## Bos taurus OSTF1 (Osteoclast-stimulating factor 1)

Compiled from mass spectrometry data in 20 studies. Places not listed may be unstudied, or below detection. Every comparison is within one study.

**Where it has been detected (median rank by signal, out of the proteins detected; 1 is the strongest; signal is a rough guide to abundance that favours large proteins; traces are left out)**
  milk somatic cells  rank 320 of 1500 (1 study)
  endometrial epithelial cells  rank 410 of 1700 (1 study)
  granulosa cells  rank 660 of 4100 (1 study)
  submandibular gland  rank 670 of 3100 (1 study)
  testis  rank 880 of 4400 (1 study)
  rumen epithelium  rank 820 of 3000 (1 study)
  blastocyst  rank 780 of 2300 (1 study)
  myoblasts  rank 1100 of 4800 (1 study)
  soft palate epithelial cells (Bos taurus with Foot-and-mouth disease virus)  rank 820 of 2400 (1 study)
  MDBK cells  rank 1300 of 3100 (1 study)
  MDBK cells (Bos taurus with Caprine alphaherpesvirus 1)  rank 1400 of 3100 (1 study)
  kidney  rank 1800 of 5200 (1 study)
  anterior pituitary  rank 1600 of 3800 (1 study)
  peripheral blood lymphocytes  rank 1200 of 1900 (1 study)
  sperm  rank 1400 of 2500 (1 study)
  arcuate nucleus  rank 2400 of 4300 (1 study)

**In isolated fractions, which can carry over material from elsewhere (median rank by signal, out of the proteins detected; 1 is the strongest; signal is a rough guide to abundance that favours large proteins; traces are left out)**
  seminal plasma, extracellular vesicles  rank 270 of 1800 (1 study)

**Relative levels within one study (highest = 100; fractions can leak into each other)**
  ovarian medulla decellularized extracellular matrix 100, oviduct decellularized extracellular matrix 44, ovarian cortex decellularized extracellular matrix 39, endometrium decellularized extracellular matrix 19

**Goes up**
  corpus luteum of German Fleckvieh dairy cows; estrous cycle day >18 vs day 13-17 (regression): 1.6-fold (n=8)
  pools of 4 in vivo-developed embryos from Holstein donor cows; blastocyst vs 8-12 cell stage: quantified only in blastocyst (n=4)
  small extracellular vesicles isolated by ultracentrifugation from foetal bovine serum; heat inactivation after EV depletion vs no heat inactivation: 3.2-fold (n=3)
  small extracellular vesicles isolated by ultracentrifugation from foetal bovine serum; heat inactivation after EV depletion vs heat inactivation before EV depletion: 2.1-fold (n=3)

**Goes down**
  corpus luteum of German Fleckvieh dairy cows; pregnancy month >7 vs month 1-2: 1.6-fold (n=8)

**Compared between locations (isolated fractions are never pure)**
  Bos taurus decellularized extracellular matrix; endometrium vs oviduct: 2-fold lower (n=10)
  Bos taurus decellularized extracellular matrix; ovarian cortex vs ovarian medulla: 2.2-fold lower (n=10)